Sh3bgrl3 (SH3 domain-binding glutamic acid-rich-like protein), Mesocricetus auratus

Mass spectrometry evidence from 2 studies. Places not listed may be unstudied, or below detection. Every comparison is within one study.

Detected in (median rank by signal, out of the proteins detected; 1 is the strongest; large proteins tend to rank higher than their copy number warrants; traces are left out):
* inferior colliculus: #520 of 5000 (1 study)
* BHK-21 cells: #1700 of 7000 (1 study)

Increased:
* 4 °C cold exposure vs 37 °C [hamster BHK-21 fibroblast cells]: 1.5x (n=4)